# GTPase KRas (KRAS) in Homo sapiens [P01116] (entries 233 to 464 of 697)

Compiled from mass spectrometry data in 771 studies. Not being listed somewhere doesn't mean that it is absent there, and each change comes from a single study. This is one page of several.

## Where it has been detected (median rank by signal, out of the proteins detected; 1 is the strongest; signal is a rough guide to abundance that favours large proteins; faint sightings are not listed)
* hESC-derived organoids  rank 2400 of 7200 (1 study)
* colorectal cancer organoid cells  rank 2000 of 4700 (2 studies, 1900 to 2000)
* intestinal organoid monolayers (Homo sapiens with microbial community)  rank 2300 of 6300 (1 study)
* umbilical vein endothelial cells  rank 2200 of 5900 (2 studies, 1200 to 3200)
* T cells  rank 1800 of 4000 (3 studies, 640 to 2400)
* left atrial appendage  rank 1300 of 2200 (1 study)
* SK-MEL-28 cells  rank 3000 of 11000 (1 study)
* low-density neutrophils  rank 1600 of 3200 (1 study)
* bone marrow reticulocytes  rank 1200 of 1700 (1 study)
* HepG2 cells  rank 2500 of 7500 (12 studies, middle half 900 to 3500)
* urinary bladder  rank 2000 of 4600 (1 study)
* liver spheroids  rank 2300 of 5900 (1 study)
* skin-derived mast cells  rank 1900 of 4100 (1 study)
* HPNE cells  rank 2100 of 4900 (1 study)
* MM.1S cells  rank 2300 of 5900 (5 studies, 1800 to 3000)
* ovarian carcinoma  rank 2000 of 4400 (1 study)
* Calu-3 cells (Homo sapiens with Severe acute respiratory syndrome coronavirus 2)  rank 2600 of 7400 (4 studies, 1800 to 3600)
* colon submucosa/wall  rank 1600 of 3000 (1 study)
* monocyte-derived mature dendritic cells  rank 1900 of 3900 (1 study)
* 22Rv1 cells  rank 2200 of 5600 (4 studies, 1300 to 3300)
* bone marrow mesenchymal stromal cells  rank 2100 of 4800 (2 studies, 1900 to 2300)
* sputum  rank 1500 of 2600 (1 study)
* alveolar type 2 epithelial cells  rank 1600 of 2600 (1 study)
* iPSC-derived astrocytes  rank 2500 of 6900 (3 studies, 2200 to 4600)
* exocrine pancreas parenchyma  rank 2300 of 5900 (1 study)
* cortical organoids  rank 2100 of 4800 (3 studies, 630 to 2300)
* foreskin fibroblasts  rank 1600 of 2600 (1 study)
* T47D cells  rank 2300 of 5600 (3 studies, 1400 to 3200)
* LS174T cells  rank 2100 of 4700 (2 studies, 1700 to 2600)
* RC-K8 cells  rank 2800 of 7800 (1 study)
* SW48 cells  rank 1800 of 3400 (1 study)
* KM12L4a cells  rank 2400 of 5600 (1 study)
* HCT-15 cells  rank 2400 of 5900 (2 studies, 1500 to 3400)
* ARPE-19 cells  rank 2600 of 6600 (2 studies, 650 to 4600)
* MOLM-13 cells  rank 2500 of 5800 (3 studies, 920 to 4100)
* primary hepatocytes  rank 2400 of 5400 (2 studies, 1100 to 3700)
* Purkinje cells  rank 1900 of 3400 (1 study)
* MD55A3 cells  rank 2900 of 7700 (1 study)
* THP-1 macrophages  rank 2500 of 5500 (3 studies, 990 to 2800)
* KG-1 cells  rank 2600 of 6000 (1 study)
* right atrium  rank 2400 of 5200 (2 studies, 1800 to 3000)
* sonicate fluid  rank 1700 of 2700 (1 study)
* lung  rank 2300 of 4700 (7 studies, 850 to 4400)
* trophoblast stem cells  rank 2400 of 5200 (2 studies, 2000 to 2800)
* HEK293T cells  rank 2900 of 7600 (10 studies, middle half 1800 to 4000)
* neural stem cell spheroids  rank 1700 of 2600 (1 study)
* A549 cells (Homo sapiens with Influenza A virus)  rank 2800 of 7100 (4 studies, 1400 to 3100)
* hepatocyte spheroids  rank 2000 of 3400 (2 studies, 1900 to 2000)
* MCF10A cells  rank 2800 of 6800 (6 studies, 690 to 4200)
* meibomian gland carcinoma cells  rank 2100 of 3800 (1 study)
* PEO1 cells  rank 2700 of 6300 (1 study)
* HUVEC  rank 3100 of 8500 (3 studies, 2200 to 3800)
* SK-N-SH cells (Homo sapiens with Severe acute respiratory syndrome coronavirus 2)  rank 2300 of 4600 (1 study)
* prostate cancer cells  rank 3100 of 8400 (2 studies, 2100 to 4100)
* ML-2 cells  rank 2600 of 5800 (1 study)
* fibroblasts  rank 2300 of 4700 (5 studies, 980 to 4000)
* cancer cell lines  rank 2900 of 7300 (1 study)
* AML cells  rank 2700 of 6300 (2 studies, 2500 to 2900)
* SET-2 cells  rank 2600 of 5900 (1 study)
* SGBS preadipocytes  rank 1700 of 2600 (1 study)
* brain microvascular endothelial cells  rank 2800 of 6500 (2 studies, 1400 to 4100)
* kidney organoids  rank 2100 of 3800 (2 studies, 1900 to 2400)
* endometrium  rank 2200 of 4000 (1 study)
* stem cell-derived cardiomyocyte aggregates  rank 2200 of 4000 (1 study)
* retina  rank 2200 of 4100 (2 studies, 820 to 3600)
* SEM cells  rank 3100 of 8100 (1 study)
* SF188 cells  rank 1800 of 2800 (1 study)
* SW1990 cells  rank 2900 of 7000 (1 study)
* rectal cancer  rank 2200 of 4000 (1 study)
* OV231 cells  rank 2900 of 7200 (1 study)
* naive pluripotent stem cells  rank 2300 of 4300 (1 study)
* OVCAR-8 cells  rank 2700 of 6000 (1 study)
* MIA PaCa-2 cells  rank 2600 of 5700 (8 studies, middle half 2200 to 3500)
* HCT116 cells  rank 2700 of 5900 (20 studies, middle half 1500 to 3200)
* aortic endothelial cells  rank 2700 of 6100 (2 studies, 1700 to 3800)
* hTERT RPE-1 cells  rank 3100 of 7800 (2 studies, 1600 to 4600)
* microglia  rank 3000 of 7200 (1 study)
* ME-1 cells  rank 2700 of 5800 (1 study)
* monocyte-derived mature dendritic cells (Homo sapiens with Human alphaherpesvirus 1)  rank 2200 of 3900 (1 study)
* tumor-associated macrophages  rank 2400 of 4700 (2 studies, 640 to 4200)
* hepatocytes  rank 2300 of 4300 (6 studies, 1700 to 3100)
* lung adenocarcinoma cells  rank 3000 of 7100 (2 studies, 2800 to 3200)
* Flp-In T-REx 293 cells  rank 3300 of 8300 (1 study)
* AGS cells  rank 2900 of 6500 (2 studies, 2200 to 3500)
* neural progenitor cells  rank 3100 of 7500 (2 studies, 2100 to 4100)
* A375 cells  rank 2700 of 5800 (7 studies, 1700 to 4500)
* Caco-2 cells (Homo sapiens with Severe acute respiratory syndrome coronavirus 2)  rank 2600 of 5200 (3 studies, 1600 to 3100)
* liver sinusoidal endothelial cells  rank 3000 of 6800 (1 study)
* telencephalic organoids  rank 2800 of 5900 (1 study)
* pancreatic islets  rank 2500 of 4700 (1 study)
* mature monocyte-derived dendritic cells (Homo sapiens with human herpesvirus 2)  rank 2300 of 3800 (1 study)
* interventricular septum  rank 2700 of 5400 (1 study)
* bone marrow plasma cells  rank 2300 of 3900 (1 study)
* SK-BR-3 cells  rank 2700 of 5600 (1 study)
* Calu-3 cells  rank 3200 of 7400 (2 studies, 2800 to 3500)
* KG-1a cells  rank 2800 of 6000 (1 study)
* premotor cortex  rank 2200 of 3700 (1 study)
* liver endothelial cells  rank 3400 of 8400 (1 study)
* VCaP cells  rank 2900 of 6300 (2 studies, 1100 to 4800)
* LS180 cells  rank 3800 of 11000 (1 study)
* NBL-S cells  rank 2300 of 3900 (1 study)
* monocyte-derived mature dendritic cells (Homo sapiens with Human alphaherpesvirus 2)  rank 2300 of 3900 (1 study)
* neurons  rank 2800 of 5800 (1 study)
* Panc-1 cells  rank 3100 of 7200 (4 studies, 1100 to 5000)
* soleus muscle  rank 2800 of 5800 (1 study)
* iPSC-derived neuronal cells  rank 3200 of 7600 (1 study)
* LGG275 astrocytoma cells  rank 2700 of 5300 (1 study)
* BJ-5ta cells  rank 3000 of 6400 (1 study)
* NT2-D1 cells  rank 2600 of 5000 (1 study)
* MDA-MB-231 cells  rank 2900 of 6200 (11 studies, middle half 1800 to 3800)
* Caco-2 cells  rank 2700 of 5200 (5 studies, 880 to 3600)
* EOL-1 cells  rank 2900 of 5900 (1 study)
* A549 cells (Homo sapiens with Simian adenovirus Y25 with Severe acute respiratory syndrome coronavirus 2)  rank 3000 of 6400 (1 study)
* cardiac organoids  rank 3000 of 6600 (1 study)
* KGN cells  rank 2400 of 4100 (3 studies, 1200 to 2600)
* SK-OV-3 cells  rank 2600 of 4800 (3 studies, 1600 to 2700)
* SeAx cells  rank 2200 of 3500 (1 study)
* A431 cells  rank 3400 of 8000 (2 studies, 3200 to 3500)
* HEL92.1.7 cells  rank 2900 of 5800 (1 study)
* KYSE-270 cells  rank 3400 of 8300 (1 study)
* PLB-985 cells  rank 2900 of 5900 (1 study)
* cultured breast cell line  rank 3200 of 6900 (1 study)
* pelvis  rank 2800 of 5400 (1 study)
* BT-20 cells  rank 3400 of 8100 (1 study)
* OE33 cells  rank 2800 of 5500 (1 study)
* coronary artery endothelial cells  rank 2700 of 4800 (1 study)
* OCI-AML3 cells  rank 3000 of 6000 (1 study)
* KMS-34 cells  rank 2600 of 4700 (1 study)
* SUM159PT cells  rank 2900 of 5600 (1 study)
* U2OS cells  rank 3200 of 6700 (7 studies, 2600 to 5100)
* SK-HEP-1 cells  rank 2300 of 3600 (1 study)
* pancreatic duct-like organoids  rank 2800 of 5200 (2 studies, 2600 to 3000)
* KBM-7 cells  rank 3400 of 7500 (1 study)
* UT-7 cells  rank 3000 of 5900 (1 study)
* MDA-MB-231-LM2 cells  rank 2900 of 5600 (1 study)
* brain endothelial cells  rank 3600 of 8500 (1 study)
* iPSC-derived midbrain progenitor cells  rank 3200 of 6700 (1 study)
* femoral artery  rank 2400 of 3600 (1 study)
* pluripotent stem cells  rank 3000 of 5600 (1 study)
* SD-1 cells  rank 3000 of 5700 (1 study)
* coronary artery smooth muscle cells  rank 2400 of 3600 (2 studies, 2300 to 2400)
* blood outgrowth endothelial cells  rank 3600 of 8300 (1 study)
* MRC-5 cells  rank 3000 of 5900 (1 study)
* Hep3B2.1-7 cells  rank 3200 of 6600 (1 study)
* OCI-AML5 cells  rank 3000 of 5900 (1 study)
* HaCaT cells (Homo sapiens with Human alphaherpesvirus 1)  rank 3000 of 5800 (1 study)
* RS4;11 cells  rank 3000 of 5800 (1 study)
* iPSC-derived astrocytes (Homo sapiens with JC polyomavirus)  rank 3500 of 7600 (1 study)
* SCC-25 cells  rank 2300 of 3300 (1 study)
* double-positive cells  rank 3000 of 5800 (1 study)
* MM6 cells  rank 3100 of 5900 (1 study)
* iPSC-derived macrophages  rank 3400 of 7200 (2 studies, 2900 to 4000)
* cardiac endothelial cells  rank 3700 of 8400 (1 study)
* U-937 cells  rank 3100 of 5800 (3 studies, 1900 to 4700)
* sperm  rank 2900 of 5000 (3 studies, 2700 to 5100)
* MRC-5 cells (Homo sapiens with Simian adenovirus Y25 with Severe acute respiratory syndrome coronavirus 2)  rank 3200 of 5900 (1 study)
* mature monocyte-derived dendritic cells (Homo sapiens with human herpesvirus 1)  rank 2500 of 3800 (1 study)
* kidney endothelial cells  rank 3800 of 8500 (1 study)
* left ventricle  rank 3300 of 6200 (3 studies, 1900 to 3600)
* LNCaP cells  rank 3400 of 6600 (3 studies, 1200 to 3800)
* myocardium  rank 3200 of 6000 (1 study)
* Mono-Mac-6 cells  rank 3200 of 6000 (1 study)
* HCC1937 cells  rank 2700 of 4100 (1 study)
* QBI-293 cells  rank 3500 of 7000 (1 study)
* OPM-2 cells  rank 3800 of 8100 (1 study)
* HFFF-TERT fibroblasts (Homo sapiens with human cytomegalovirus)  rank 3600 of 7300 (1 study)
* HAP1 cells  rank 3600 of 7100 (7 studies, 1000 to 5200)
* PNT1A cells  rank 3100 of 5300 (1 study)
* left atrium  rank 3100 of 5300 (1 study)
* low-grade serous ovarian carcinoma cell lines  rank 3200 of 5500 (1 study)
* Huh7 cells (Homo sapiens with Severe acute respiratory syndrome coronavirus 2)  rank 2800 of 4200 (1 study)
* leukemic stem/progenitor cells  rank 3800 of 7800 (1 study)
* HK-2 cells (Homo sapiens with Severe acute respiratory syndrome coronavirus 2)  rank 2800 of 4300 (1 study)
* SNU-423 cells  rank 3500 of 6600 (1 study)
* TT cells  rank 3900 of 8100 (1 study)
* hepatic stellate cells  rank 3500 of 6400 (1 study)
* AC16 cells (Homo sapiens with Severe acute respiratory syndrome coronavirus 2)  rank 2900 of 4400 (1 study)
* Kasumi-1 cells  rank 3400 of 5900 (1 study)
* anterior lens capsule  rank 3200 of 5500 (1 study)
* K562 cells  rank 3800 of 7600 (10 studies, middle half 2500 to 4300)
* lung endothelial cells  rank 4100 of 8500 (1 study)
* HSMM-C3 cells  rank 2800 of 4100 (1 study)
* SIG-M5 cells  rank 3400 of 5800 (1 study)
* A549-ACE2 cells (Homo sapiens with Severe acute respiratory syndrome-related coronavirus)  rank 3300 of 5700 (1 study)
* N/TERT-1 keratinocytes  rank 3700 of 6900 (1 study)
* patient-derived tumoroids  rank 3600 of 6600 (1 study)
* OCI-AML2 cells  rank 3500 of 6100 (1 study)
* mesenchymal stem cells  rank 3800 of 7200 (2 studies, 3600 to 4000)
* DKFZ-BT66 cells  rank 3400 of 5700 (1 study)
* HLE-B3 cells  rank 3100 of 4600 (1 study)
* SKM-1 cells  rank 3500 of 6000 (1 study)
* valve interstitial cells  rank 4000 of 7600 (1 study)
* iPSC-derived neural cells  rank 4200 of 8300 (1 study)
* BT-474 cells  rank 3600 of 6100 (3 studies, 2800 to 3900)
* A549-ACE2 cells (Homo sapiens with Severe acute respiratory syndrome coronavirus 2)  rank 3500 of 5700 (1 study)
* memory T cells  rank 3400 of 5500 (1 study)
* melanoma  rank 3600 of 6100 (2 studies, 2900 to 4300)
* iPSC-derived microglia  rank 3700 of 6500 (3 studies, 1700 to 3900)
* NCI-H2030 cells  rank 3700 of 6200 (1 study)
* mesangial cells  rank 3800 of 6800 (1 study)
* Ramos cells  rank 3800 of 6700 (2 studies, 3400 to 4200)
* CD4+CCR6+ T cells  rank 3300 of 5000 (1 study)
* OECM-1 cells  rank 3800 of 6700 (1 study)
* GP2d cells  rank 3700 of 6200 (1 study)
* medulloblastoma  rank 4100 of 7700 (2 studies, 3600 to 4600)
* vertebra  rank 3600 of 5700 (1 study)
* placenta barrier model  rank 4000 of 7000 (1 study)
* SK-N-BE(2)-C cells  rank 3300 of 4700 (1 study)
* T-ALL cells  rank 4200 of 7500 (1 study)
* LPS141 cells  rank 3900 of 6600 (1 study)
* fibroblasts (Homo sapiens with Murine respirovirus)  rank 4100 of 7300 (1 study)
* trophectoderm-like cells  rank 4500 of 8600 (1 study)
* kidney cortex  rank 3900 of 6200 (1 study)
* synovial membrane  rank 4100 of 7000 (1 study)
* pericytes  rank 4000 of 6500 (1 study)
* H1299 cells  rank 4300 of 7500 (2 studies, 3400 to 5200)
* NALM-6 cells  rank 4500 of 8100 (1 study)
* HEK293 Flp-In cells  rank 4600 of 8400 (1 study)
* aortic smooth muscle cells  rank 3600 of 5300 (1 study)
* dermal microvascular endothelial cells  rank 4000 of 6500 (1 study)
* HFFF-TERT fibroblasts  rank 4200 of 7000 (1 study)
* peripheral blood leukemia cells  rank 3800 of 5700 (2 studies, 3600 to 3900)
* RPMI-8226 cells  rank 3900 of 6200 (2 studies, 3300 to 4600)
* naive T cells  rank 3700 of 5400 (1 study)
* CD8+ CAR-T cells  rank 4000 of 6400 (1 study)
* Huh7 cells (Homo sapiens with SARS coronavirus)  rank 4100 of 6500 (1 study)
* HFFF-TERT fibroblasts (Homo sapiens with Human betaherpesvirus 5)  rank 4000 of 6200 (1 study)
* astrocytes (Homo sapiens with Human immunodeficiency virus 1 with Severe acute respiratory syndrome coronavirus 2)  rank 3800 of 5600 (1 study)
* osteoblasts  rank 4300 of 7100 (1 study)
* Mast97 cells  rank 4800 of 8700 (1 study)
* HFFF-TERT fibroblasts (Homo sapiens with Vaccinia virus)  rank 4400 of 7200 (1 study)
* medulloblastoma tumor  rank 4700 of 8300 (1 study)